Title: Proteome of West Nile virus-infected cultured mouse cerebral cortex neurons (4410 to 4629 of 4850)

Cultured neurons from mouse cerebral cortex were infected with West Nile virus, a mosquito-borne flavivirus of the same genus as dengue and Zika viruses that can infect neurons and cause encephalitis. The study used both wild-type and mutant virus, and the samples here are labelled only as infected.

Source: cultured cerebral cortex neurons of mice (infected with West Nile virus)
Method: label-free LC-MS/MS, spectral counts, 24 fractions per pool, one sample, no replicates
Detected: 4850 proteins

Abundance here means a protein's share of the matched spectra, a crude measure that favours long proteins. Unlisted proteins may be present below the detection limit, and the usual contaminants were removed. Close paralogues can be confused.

4410. Misshapen-like kinase 1 (Mink1) [25 ppm]
4411. Polyphosphoinositide phosphatase (Fig4) [25 ppm]
4412. Methyltransferase-like 26 (Mettl26) [25 ppm]
4413. Lipid droplet-regulating VLDL assembly factor AUP1 (Aup1) [25 ppm]
4414. Protein C-mannosyl-transferase DPY19L1 (Dpy19l1) [25 ppm]
4415. 4'-phosphopantetheine phosphatase (Pank4) [25 ppm]
4416. Exonuclease 3'-5' domain-containing protein 2 (Exd2) [25 ppm]
4417. GRB2-associated-binding protein 1 (Gab1) [25 ppm]
4418. E3 ubiquitin-protein ligase RNF25 (Rnf25) [25 ppm]
4419. Transmembrane emp24 domain-containing protein 1 (Tmed1) [25 ppm]
4420. LEM domain-containing protein 2 (Lemd2) [25 ppm]
4421. Cytochrome b5 reductase 4 (Cyb5r4) [25 ppm]
4422. Nuclear distribution protein nudE-like 1 (Ndel1) [25 ppm]
4423. Zinc finger protein 280C (Znf280c) [25 ppm]
4424. Elongator complex protein 5 (Elp5) [25 ppm]
4425. Ubiquitin carboxyl-terminal hydrolase 28 (Usp28) [25 ppm]
4426. Dedicator of cytokinesis protein 1 (Dock1) [25 ppm]
4427. Transmembrane 9 superfamily member 1 (Tm9sf1) [25 ppm]
4428. ATP-dependent RNA helicase DDX55 (Ddx55) [25 ppm]
4429. Protein-L-isoaspartate O-methyltransferase domain-containing protein 2 (Pcmtd2) [25 ppm]
4430. Protoporphyrinogen oxidase (Ppox) [25 ppm]
4431. Zinc transporter ZIP10 (Slc39a10) [25 ppm]
4432. Pre-mRNA-splicing factor CWC25 homolog (Cwc25) [25 ppm]
4433. Nuclear cap-binding protein subunit 3 (Ncbp3) [25 ppm]
4434. Sodium-dependent neutral amino acid transporter B(0)AT2 (Slc6a15) [25 ppm]
4435. Mitochondrial ribonuclease P catalytic subunit (Prorp) [21 ppm]
4436. DENN domain-containing protein 11 (Dennd11) [21 ppm]
4437. Synaptotagmin-11 (Syt11) [21 ppm]
4438. UPF0696 protein C11orf68 homolog (Bles03) [21 ppm]
4439. Dedicator of cytokinesis protein 10 (Dock10) [21 ppm]
4440. Exostosin-2 (Ext2) [21 ppm]
4441. Selenocysteine insertion sequence-binding protein 2-like (Secisbp2l) [21 ppm]
4442. Kinetochore protein Spc24 (Spc24) [21 ppm]
4443. 28S rRNA (cytosine-C(5))-methyltransferase (Nsun5) [21 ppm]
4444. L-2-hydroxyglutarate dehydrogenase, mitochondrial (L2hgdh) [21 ppm]
4445. Phospholipid-transporting ATPase 11C (Atp11c) [21 ppm]
4446. MAGUK p55 subfamily member 7 (Mpp7) [21 ppm]
4447. Erlin-1 (Erlin1) [21 ppm]
4448. Transcription initiation factor TFIID subunit 9B (Taf9b/Taf9) [21 ppm]
4449. LisH domain-containing protein ARMC9 (Armc9) [21 ppm]
4450. Tissue alpha-L-fucosidase (Fuca1) [21 ppm]
4451. Tubulin alpha-4A chain (Tuba4a) [21 ppm]
4452. Dynein axonemal light chain 1 (Dnal1) [21 ppm]
4453. Kinesin-like protein KIF3C (Kif3c) [21 ppm]
4454. Cytoglobin (Cygb) [21 ppm]
4455. HAUS augmin-like complex subunit 3 (Haus3) [21 ppm]
4456. Geranylgeranyl pyrophosphate synthase (Ggps1) [21 ppm]
4457. H(+)/Cl(-) exchange transporter 3 (Clcn3) [21 ppm]
4458. Lysophosphatidic acid phosphatase type 6 (Acp6) [21 ppm]
4459. KAT8 regulatory NSL complex subunit 1 (Kansl1) [21 ppm]
4460. Alpha-1-syntrophin (Snta1) [21 ppm]
4461. SAGA-associated factor 29 (Sgf29) [21 ppm]
4462. Prolyl 3-hydroxylase OGFOD1 (Ogfod1) [21 ppm]
4463. SET-binding protein (Setbp1) [21 ppm]
4464. Sentrin-specific protease 6 (Senp6) [21 ppm]
4465. WD repeat-containing protein 54 (Wdr54) [21 ppm]
4466. Unconventional prefoldin RPB5 interactor (Uri1) [21 ppm]
4467. Septin-10 (Septin10) [21 ppm]
4468. Synaptic vesicle 2-related protein (Svop) [21 ppm]
4469. Retinoic acid receptor RXR-beta (Rxrb) [21 ppm]
4470. Fibroblast growth factor receptor substrate 2 (Frs2) [21 ppm]
4471. Amyloid protein-binding protein 2 (Appbp2) [21 ppm]
4472. GPI-anchor transamidase component PIGT (Pigt) [21 ppm]
4473. FGFR1 oncogene partner 2 homolog (Fgfr1op2) [21 ppm]
4474. Ubiquitin-conjugating enzyme E2 E1 (Ube2e1) [21 ppm]
4475. Intraflagellar transport protein 52 homolog (Ift52) [21 ppm]
4476. Voltage-dependent L-type calcium channel subunit alpha-1C (Cacna1c) [21 ppm]
4477. Mitochondrial dynamics protein MID51 (Mief1) [21 ppm]
4478. Histone acetyltransferase KAT6A (Kat6a) [21 ppm]
4479. Coiled-coil domain-containing protein 85C (Ccdc85c) [21 ppm]
4480. Polypeptide N-acetylgalactosaminyltransferase 1 (Galnt1) [21 ppm]
4481. Eukaryotic elongation factor 2 kinase (Eef2k) [21 ppm]
4482. Threonylcarbamoyladenosine tRNA methylthiotransferase (Cdkal1) [21 ppm]
4483. Beta-hexosaminidase subunit beta (Hexb) [21 ppm]
4484. Serine/threonine-protein kinase RIO2 (Riok2) [21 ppm]
4485. Transcription initiation factor TFIID subunit 7 (Taf7) [21 ppm]
4486. DCN1-like protein 3 (Dcun1d3) [21 ppm]
4487. Pre-B-cell leukemia transcription factor 2 (Pbx2) [21 ppm]
4488. Choline/ethanolamine kinase (Chkb) [21 ppm]
4489. Calcium load-activated calcium channel (Tmco1) [21 ppm]
4490. Serine palmitoyltransferase 1 (Sptlc1) [21 ppm]
4491. Citron Rho-interacting kinase (Cit) [21 ppm]
4492. Histone deacetylase complex subunit SAP130 (Sap130) [21 ppm]
4493. Transcription factor SOX-2 (Sox2) [21 ppm]
4494. Sorting nexin-7 (Snx7) [21 ppm]
4495. Alpha-2,8-sialyltransferase 8B (St8sia2) [21 ppm]
4496. CCR4-NOT transcription complex subunit 6-like (Cnot6l) [21 ppm]
4497. Ankyrin-1 (Ank1) [21 ppm]
4498. Semaphorin-4C (Sema4c) [21 ppm]
4499. Selenoprotein S (Selenos) [21 ppm]
4500. DNA-directed RNA polymerase III subunit RPC5 (Polr3e) [21 ppm]
4501. Zinc finger CCHC domain-containing protein 14 (Zcchc14) [21 ppm]
4502. REST corepressor 1 (Rcor1) [21 ppm]
4503. RILP-like protein 1 (Rilpl1) [21 ppm]
4504. DNA-directed RNA polymerases I and III subunit RPAC1 (Polr1c) [21 ppm]
4505. UV-stimulated scaffold protein A (Uvssa) [21 ppm]
4506. Rho-related GTP-binding protein RhoF (Rhof) [21 ppm]
4507. Ephrin-B2 (Efnb2) [21 ppm]
4508. Sarcoplasmic/endoplasmic reticulum calcium ATPase 1 (Atp2a1/Atp2a2) [21 ppm]
4509. DNA polymerase delta subunit 3 (Pold3) [21 ppm]
4510. Guanine nucleotide exchange factor VAV2 (Vav2) [21 ppm]
4511. Neuronal tyrosine-phosphorylated phosphoinositide-3-kinase adapter 2 (Nyap2) [21 ppm]
4512. Mitochondrial ribosome-associated GTPase 1 (Mtg1) [21 ppm]
4513. Sorting nexin-8 (Snx8) [21 ppm]
4514. Tumor protein p63-regulated gene 1-like protein (Tprg1l) [21 ppm]
4515. Centrobin (Cntrob) [21 ppm]
4516. Palladin (Palld) [21 ppm]
4517. Protein HIRA (Hira) [21 ppm]
4518. Complement C1q tumor necrosis factor-related protein 4 (C1qtnf4) [21 ppm]
4519. Procathepsin L (Ctsl) [21 ppm]
4520. FERM domain-containing protein 4B (Frmd4b) [21 ppm]
4521. Outer dense fiber protein 2 (Odf2) [21 ppm]
4522. Thrombospondin-1 (Thbs1) [21 ppm]
4523. Rac GTPase-activating protein 1 (Racgap1) [21 ppm]
4524. Bifunctional heparan sulfate N-deacetylase/N-sulfotransferase 1 (Ndst1) [21 ppm]
4525. Neurite extension and migration factor (Nexmif) [21 ppm]
4526. Protein YIPF5 (Yipf5) [21 ppm]
4527. Cerebellar degeneration-related protein 2 (Cdr2) [21 ppm]
4528. Glutaryl-CoA dehydrogenase, mitochondrial (Gcdh) [21 ppm]
4529. Sorting nexin-25 (Snx25) [21 ppm]
4530. Protein unc-119 homolog B (Unc119b) [21 ppm]
4531. Paladin (Pald1) [21 ppm]
4532. U3 small nucleolar ribonucleoprotein protein IMP4 (Imp4) [21 ppm]
4533. Mid1-interacting protein 1 (Mid1ip1) [21 ppm]
4534. Zinc finger protein ZFP2 (Zfp2) [21 ppm]
4535. Golgi integral membrane protein 4 (Golim4) [21 ppm]
4536. Calcium/calmodulin-dependent protein kinase type 1B (Pnck) [21 ppm]
4537. Metal transporter CNNM4 (Cnnm4) [21 ppm]
4538. Lipid scramblase CLPTM1L (Clptm1l) [21 ppm]
4539. ADP-ribose glycohydrolase MACROD1 (Macrod1) [21 ppm]
4540. Large ribosomal subunit protein bL27m (Mrpl27) [21 ppm]
4541. Protein kinase C zeta type (Prkcz) [21 ppm]
4542. 5-taurinomethyluridine-[tRNA] synthase subunit MTO1, mitochondrial (Mto1) [21 ppm]
4543. Ral GTPase-activating protein subunit alpha-2 (Ralgapa2) [21 ppm]
4544. Uncharacterized protein FLJ45252 homolog (Q6PIU9) [21 ppm]
4545. Son of sevenless homolog 2 (Sos2) [21 ppm]
4546. Chromatin assembly factor 1 subunit A (Chaf1a) [21 ppm]
4547. Chromatin accessibility complex protein 1 (Chrac1) [21 ppm]
4548. TBC1 domain family member 9 (Tbc1d9) [21 ppm]
4549. Segment polarity protein dishevelled homolog DVL-3 (Dvl3) [21 ppm]
4550. DNA polymerase alpha subunit B (Pola2) [21 ppm]
4551. 28S rRNA (uridine-N(3))-methyltransferase (Spout1) [21 ppm]
4552. CDK5 regulatory subunit-associated protein 2 (Cdk5rap2) [21 ppm]
4553. Galactosylgalactosylxylosylprotein 3-beta-glucuronosyltransferase 3 (B3gat3) [21 ppm]
4554. Biorientation of chromosomes in cell division protein 1 (Bod1) [21 ppm]
4555. Spatacsin (Spg11) [21 ppm]
4556. Gamma-aminobutyric acid type B receptor subunit 2 (Gabbr2) [21 ppm]
4557. GON-4-like protein (Gon4l) [21 ppm]
4558. Uridine diphosphate glucose pyrophosphatase NUDT14 (Nudt14) [21 ppm]
4559. SLAIN motif-containing protein 1 (Slain1) [21 ppm]
4560. Serine/threonine-protein kinase ULK1 (Ulk1/Ulk2) [21 ppm]
4561. Retinoblastoma-associated protein (Rb1) [21 ppm]
4562. Ubiquitin-conjugating enzyme E2 variant 3 (Uevld) [21 ppm]
4563. Allograft inflammatory factor 1-like (Aif1l) [21 ppm]
4564. Zinc finger protein 827 (Znf827) [21 ppm]
4565. 5'-AMP-activated protein kinase subunit gamma-2 (Prkag2) [21 ppm]
4566. Prolyl 3-hydroxylase 1 (P3h1) [21 ppm]
4567. N-acetylneuraminate lyase (Npl) [21 ppm]
4568. Katanin p60 ATPase-containing subunit A1 (Katna1) [21 ppm]
4569. Kinesin-like protein KIF22 (Kif22) [21 ppm]
4570. Inhibitor of Bruton tyrosine kinase (Ibtk) [21 ppm]
4571. Cyclin-dependent kinase 17 (Cdk17) [21 ppm]
4572. E3 ubiquitin-protein ligase MSL2 (Msl2) [21 ppm]
4573. Calsyntenin-3 (Clstn3) [21 ppm]
4574. GPALPP motifs-containing protein 1 (Gpalpp1) [21 ppm]
4575. Polypeptide N-acetylgalactosaminyltransferase 16 (Galnt16) [21 ppm]
4576. Neuroserpin (Serpini1) [21 ppm]
4577. Bromodomain and WD repeat-containing protein 1 (Brwd1) [21 ppm]
4578. AP-4 complex subunit beta-1 (Ap4b1) [21 ppm]
4579. E3 ubiquitin-protein ligase RING1 (Ring1) [21 ppm]
4580. Helicase-like transcription factor (Hltf) [21 ppm]
4581. Sodium-driven chloride bicarbonate exchanger (Slc4a10) [21 ppm]
4582. Mucolipin-1 (Mcoln1) [21 ppm]
4583. TNFAIP3-interacting protein 1 (Tnip1) [21 ppm]
4584. Suppressor of tumorigenicity 7 protein (St7) [21 ppm]
4585. Ubiquitin-conjugating enzyme E2 H (Ube2h) [21 ppm]
4586. E3 ubiquitin-protein ligase RNF13 (Rnf13) [21 ppm]
4587. MAGUK p55 subfamily member 2 (Mpp2) [21 ppm]
4588. Transmembrane protein 9B (Tmem9b) [21 ppm]
4589. Kelch domain-containing protein 2 (Klhdc2) [21 ppm]
4590. Caspase-7 (Casp7) [21 ppm]
4591. Mediator of RNA polymerase II transcription subunit 13-like (Med13l) [21 ppm]
4592. Membrane-bound acylglycerophosphatidylinositol O-acyltransferase MBOAT7 (Mboat7) [21 ppm]
4593. DNA polymerase epsilon catalytic subunit A (Pole) [21 ppm]
4594. Glycerol kinase (Gk) [21 ppm]
4595. Golgi SNAP receptor complex member 1 (Gosr1) [21 ppm]
4596. Transmembrane and coiled-coil domain-containing protein 6 (Tmco6) [21 ppm]
4597. Protein timeless homolog (Timeless) [21 ppm]
4598. Pleckstrin homology domain-containing family M member 1 (Plekhm1) [16 ppm]
4599. DNA excision repair protein ERCC-5 (Ercc5) [16 ppm]
4600. Poly(rC)-binding protein 3 (Pcbp3) [16 ppm]
4601. Guanine nucleotide-binding protein G(I)/G(S)/G(O) subunit gamma-12 (Gng12) [16 ppm]
4602. MLV-related proviral Env polyprotein (P10404) [16 ppm]
4603. Dual specificity mitogen-activated protein kinase kinase 7 (Map2k7) [16 ppm]
4604. CDGSH iron-sulfur domain-containing protein 2 (Cisd2) [16 ppm]
4605. Serine/threonine-protein kinase D3 (Prkd3) [16 ppm]
4606. E3 ubiquitin-protein ligase Rnf220 (Rnf220) [16 ppm]
4607. Semaphorin-4F (Sema4f) [16 ppm]
4608. STING ER exit protein (Steep1) [16 ppm]
4609. 2-5A-dependent ribonuclease (Rnasel) [16 ppm]
4610. Citramalyl-CoA lyase, mitochondrial (Clybl) [16 ppm]
4611. Serine/threonine-protein kinase TAO3 (Taok3) [16 ppm]
4612. Zinc fingers and homeoboxes protein 2 (Zhx2) [16 ppm]
4613. Uridine-cytidine kinase 1 (Uck1) [16 ppm]
4614. Upstream stimulatory factor 2 (Usf2) [16 ppm]
4615. Mothers against decapentaplegic homolog 3 (Smad3) [16 ppm]
4616. 3',5'-cyclic-AMP phosphodiesterase 4D (Pde4d) [16 ppm]
4617. Protein capicua homolog (Cic) [16 ppm]
4618. Transcription factor p65 (Rela) [16 ppm]
4619. GATOR2 complex protein WDR24 (Wdr24) [16 ppm]
4620. Thioredoxin reductase-like selenoprotein T (Selenot) [16 ppm]
4621. Serine/threonine-protein kinase RIO3 (Riok3) [16 ppm]
4622. SNARE-associated protein Snapin (Snapin) [16 ppm]
4623. Trafficking protein particle complex subunit 6B (Trappc6b) [16 ppm]
4624. DNA-directed RNA polymerase III subunit RPC9 (Crcp) [16 ppm]
4625. Terminal nucleotidyltransferase 4B (Tent4b) [16 ppm]
4626. Seizure 6-like protein (Sez6l) [16 ppm]
4627. AN1-type zinc finger protein 6 (Zfand6) [16 ppm]
4628. DNA-directed RNA polymerases I, II, and III subunit RPABC4 (Polr2k) [16 ppm]
4629. Glutamate receptor 3 (Gria3/Gria4) [16 ppm]